**Proteome of spe1-deleted versus wild-type yeast under nitrogen starvation**

Yeast lacking SPE1, the ornithine decarboxylase that starts polyamine synthesis, were compared with wild-type BY4741 cells after 6 hours of nitrogen starvation. Without SPE1, cells cannot make putrescine or spermidine and so fail to raise spermidine levels during starvation. Spermidine is needed for eIF5A hypusination and has been linked to induction of autophagy.

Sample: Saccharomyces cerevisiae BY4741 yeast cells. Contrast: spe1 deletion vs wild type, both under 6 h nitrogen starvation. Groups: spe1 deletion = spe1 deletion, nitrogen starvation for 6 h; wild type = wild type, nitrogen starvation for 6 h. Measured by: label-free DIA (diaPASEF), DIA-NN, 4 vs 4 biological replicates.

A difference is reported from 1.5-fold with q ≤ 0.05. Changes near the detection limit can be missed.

Of 3497 proteins tested, 121 were higher and 191 lower in “spe1 deletion” than in “wild type”.

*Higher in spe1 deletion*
- AAC1	14-fold
- MTC4	7.3-fold
- VPS8	3.8-fold
- ALD3	3.5-fold
- ALB1	3.5-fold
- CSS1/HPF1	3.3-fold
- PDR15	3.1-fold
- SCW10	2.9-fold
- YIR035C	2.9-fold
- ATG3	2.8-fold
- GAD1	2.8-fold
- YPR172W	2.8-fold
- RAD2	2.7-fold
- PDR5	2.7-fold
- SCS7	2.7-fold
- SST2	2.6-fold
- GCG1	2.6-fold
- OCA1	2.5-fold
- GPX2	2.5-fold
- DIA1	2.5-fold
- TMA46	2.4-fold
- SRP21	2.3-fold
- NDE1	2.3-fold
- TKL2	2.2-fold
- HXT7	2.2-fold
- YPL245W	2.2-fold
- MET1	2.2-fold
- BAP3	2.1-fold
- HSP31	2.1-fold
- MED11	2.1-fold
- KAR3	2.1-fold
- MNS1	2-fold
- MET14	2-fold
- COX5A	2-fold
- MSC1	2-fold
- JIP5	2-fold
- FUS3	2-fold
- MEU1	2-fold
- SFK1	2-fold
- COX13	2-fold
- GLY1	2-fold
- RTN2	2-fold
- FSH1	1.9-fold
- REH1	1.9-fold
- MBF1	1.9-fold
- YNR034W-A	1.9-fold
- GPB1	1.8-fold
- YPK9	1.8-fold
- YJU3	1.8-fold
- YPS1	1.8-fold
- RPL36A	1.8-fold
- RBG1	1.8-fold
- COX2	1.8-fold
- YMR196W	1.8-fold
- UGP1	1.8-fold
- SNL1	1.8-fold
- HXK1	1.8-fold
- YGP1	1.7-fold
- SEN1	1.7-fold
- ARI1	1.7-fold
- PHO91	1.7-fold
- ELO3	1.7-fold
- MCM3	1.7-fold
- GTT1	1.7-fold
- PLP2	1.7-fold
- TMA19	1.7-fold
- ACO1	1.7-fold
- TRM82	1.7-fold
- YBR287W	1.7-fold
- TFG1	1.7-fold
- CTT1	1.7-fold
- APE3	1.7-fold
- SOL2	1.6-fold
- YOR1	1.6-fold
- RTT10	1.6-fold
- SYO1	1.6-fold
- MAP1	1.6-fold
- POM34	1.6-fold
- GCN1	1.6-fold
- VMA9	1.6-fold
- COX8	1.6-fold
- MYO1	1.6-fold
- TY1A-DR2	1.6-fold
- PGM2	1.6-fold
- MDY2	1.6-fold
- TIM54	1.6-fold
- TSC10	1.6-fold
- YKT6	1.6-fold
- MKS1	1.6-fold
- TY1B-MR1/TY1A-BL/TY1A-NL1	1.6-fold
- NUP188	1.6-fold
- EFM1	1.6-fold
- NNR2	1.6-fold
- ATP19	1.6-fold
- UTH1	1.6-fold
- PRE4	1.6-fold
- DUT1	1.6-fold
- SIN4	1.6-fold
- SRB2	1.6-fold
- TAF4	1.5-fold
- GLK1	1.5-fold
- YEF3	1.5-fold
- TIF11	1.5-fold
- LOC1	1.5-fold
- MDM38	1.5-fold
- KEL3	1.5-fold
- PET9	1.5-fold
- RRP3	1.5-fold
- RQC2	1.5-fold
- TPS2	1.5-fold
- ESF1	1.5-fold
- YLR179C	1.5-fold
- ATP20	1.5-fold
- TSL1	1.5-fold
- YDL124W	1.5-fold
- OM45	1.5-fold

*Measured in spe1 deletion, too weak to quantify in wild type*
- YDL016C	4/4 replicates
- BI2/BI4/BI3	4/4 replicates
- TRM9	4/4 replicates
- TVP15	4/4 replicates
- PRP18	4/4 replicates

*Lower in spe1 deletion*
- IES4	12-fold
- PEX22	10-fold
- RPL4A	8.8-fold
- INO1	6.3-fold
- YLR462W	5.9-fold
- RPL9B	5.7-fold
- HSP26	5.7-fold
- GSP2	4.6-fold
- AIM7	4-fold
- DCG1	3.8-fold
- LYS9	3.7-fold
- CTF18	3.7-fold
- ALD2	3.6-fold
- MRS4	3.6-fold
- RPL22B	3.4-fold
- EMP46	3.3-fold
- BNA5	3.3-fold
- CAR1	3.2-fold
- STF1	3.1-fold
- MNN1	3.1-fold
- YGR237C	3-fold
- TMN2	2.9-fold
- SER3	2.9-fold
- YDL057W	2.8-fold
- DSD1	2.8-fold
- PMT7	2.7-fold
- YGL108C	2.7-fold
- ASP3-2/ASP3-3/ASP3-4/…	2.7-fold
- MAM33	2.6-fold
- BMH2	2.6-fold
- TRX2	2.6-fold
- ECM31	2.6-fold
- TPK1	2.5-fold
- TIM17	2.5-fold
- MRS1	2.5-fold
- IMD2	2.5-fold
- UTR2	2.4-fold
- RPL33B	2.4-fold
- IES5	2.4-fold
- PDC6	2.4-fold
- BNA1	2.4-fold
- PAP2	2.4-fold
- UGA4	2.3-fold
- RVS161	2.3-fold
- DAL7	2.3-fold
- MPM1	2.3-fold
- TFB6	2.3-fold
- ARG3	2.3-fold
- YHR138C	2.2-fold
- SAM2	2.2-fold
- THO1	2.2-fold
- MHO1	2.2-fold
- LYS1	2.2-fold
- LAP3	2.2-fold
- SRV2	2.2-fold
- KTR1	2.2-fold
- LYS4	2.2-fold
- PPA2	2.2-fold
- NUC1	2.2-fold
- ARG1	2.1-fold
- RRF1	2.1-fold
- LYS12	2.1-fold
- WTM1	2.1-fold
- DOT5	2.1-fold
- AAP1	2.1-fold
- GGC1	2.1-fold
- BOI2	2.1-fold
- YSP3	2.1-fold
- DUR3	2.1-fold
- LYS2	2.1-fold
- PMA2	2.1-fold
- UGO1	2.1-fold
- BCS1	2.1-fold
- MSF1	2.1-fold
- HAL5	2-fold
- ARG8	2-fold
- ATX1	2-fold
- PET10	2-fold
- CAR2	2-fold
- YMC1	2-fold
- EPS1	2-fold
- YHI9	2-fold
- RPL8A	2-fold
- POT1	2-fold
- BNA7	2-fold
- CPA1	2-fold
- BBC1	2-fold
- PDC5	2-fold
- YOL107W	1.9-fold
- ARG5,6	1.9-fold
- YPR127W	1.9-fold
- RPL37A	1.9-fold
- AMD2	1.9-fold
- YLR257W	1.9-fold
- ERV2	1.9-fold
- RPL9A	1.9-fold
- WHI2	1.9-fold
- LYS20	1.9-fold
- PHR1	1.9-fold
- PEX13	1.9-fold
- TMA22	1.9-fold
- CHO1	1.9-fold
- LSM6	1.9-fold
- STF2	1.9-fold
- RPS29B	1.8-fold
- CMK1	1.8-fold
- ERV1	1.8-fold
- ARA2	1.8-fold
- FPR1	1.8-fold
- ARG4	1.8-fold
- FSF1	1.8-fold
- YNL115C	1.8-fold
- RNY1	1.7-fold
- AMS1	1.7-fold
- GPR1	1.7-fold
- RSC30	1.7-fold
- RNR2	1.7-fold
- ABP140	1.7-fold
- SUB1	1.7-fold
- GAP1	1.7-fold
- ADH5	1.7-fold
- EDE1	1.7-fold
- GPM2	1.7-fold
- NOT5	1.7-fold
- GAS5	1.7-fold
- PCS60	1.7-fold
- MYO3	1.7-fold
- GSC2	1.7-fold
- UIP4	1.7-fold
- MET22	1.7-fold
- YTA12	1.7-fold
- ORT1	1.7-fold
- TDH2	1.6-fold
- GGA1	1.6-fold
- SNC2	1.6-fold
- RPS21A	1.6-fold
- FMP10	1.6-fold
- RBL2	1.6-fold
- LYS21	1.6-fold
- ADH3	1.6-fold
- MRH1	1.6-fold
- RPS27A/RPS27B	1.6-fold
- GPD2	1.6-fold
- ARF1	1.6-fold
- SEC17	1.6-fold
- DUR1,2	1.6-fold
- YRA2	1.6-fold
- TY2B-LR1/TY2B-DR3/TY2B-DR1/…	1.6-fold
- PNS1	1.6-fold
- EIS1	1.6-fold
- MSP1	1.6-fold
- YFR006W	1.6-fold
- BAT2	1.6-fold
- ETR1	1.5-fold
- CKI1	1.5-fold
- APE1	1.5-fold
- KRE2	1.5-fold
- YIP3	1.5-fold
- ARF2	1.5-fold
- DAL5	1.5-fold
- ZPR1	1.5-fold
- ENO1	1.5-fold
- SMT3	1.5-fold
- RPS7B	1.5-fold
- ERG5	1.5-fold
- GLN1	1.5-fold
- APE2	1.5-fold
- CHC1	1.5-fold
- MIC10	1.5-fold

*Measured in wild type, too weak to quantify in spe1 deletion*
- SLM2	4/4 replicates
- RPL4B	4/4 replicates
- ECM15	4/4 replicates
- CYC3	4/4 replicates
- DYN2	4/4 replicates
- YOL036W	4/4 replicates
- ITR1	4/4 replicates
- TOS7	4/4 replicates
- BLI1	4/4 replicates
- CUE1	4/4 replicates
- FDC1	4/4 replicates
- CRG1	4/4 replicates
- ATG38	4/4 replicates
- CAT5	4/4 replicates
- RRP36	4/4 replicates
- RMR1	4/4 replicates
- YIR042C	4/4 replicates
- DUO1	4/4 replicates
- RPM2	4/4 replicates
- SMC6	4/4 replicates
- DAL1	4/4 replicates
- SNU56	4/4 replicates

Arginine metabolism enzymes (CAR1, ARG3, CPA1) and INO1 are lower in the deletion strain, and the inositol transporter ITR1 and the autophagy-related subunit ATG38 were not detected there. The ADP/ATP carrier AAC1 rises most sharply, and several cytosolic ribosomal protein paralogs (RPL4A, RPL9B, RPL22B) fall.